Title: Mettl7a2 (Methyltransferase-like 7A2) in Mus musculus

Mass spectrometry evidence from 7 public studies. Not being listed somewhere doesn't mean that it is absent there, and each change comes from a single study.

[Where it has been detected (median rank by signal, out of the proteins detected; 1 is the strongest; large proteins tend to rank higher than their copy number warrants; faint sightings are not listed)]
- oocytes: no. 610 of 1800 (2 studies, 600 to 620)
- kidney glomerulus: no. 4400 of 8800 (1 study)
- liver: no. 5800 of 11000 (1 study)
- brain: no. 7300 of 11000 (1 study)

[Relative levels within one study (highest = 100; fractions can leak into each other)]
- kidney 100, liver 36, brain 19

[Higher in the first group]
- postnatal day 15 vs day 10 — oocytes isolated from mouse ovaries — 5.7x (n=6)

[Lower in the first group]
- wild-type Citrobacter rodentium infection vs uninfected — intestinal epithelial cells isolated from the colon of mice — 20x (n=2)

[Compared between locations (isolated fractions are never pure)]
- kidney vs brain — Mus musculus — 5.3x higher (n=2)
- kidney vs liver, ZT7 — Mus musculus nuclear extract — quantified only in Kidney ZT7 (n=3)
- kidney vs liver, ZT10 — Mus musculus nuclear extract — quantified only in Kidney ZT10 (n=3)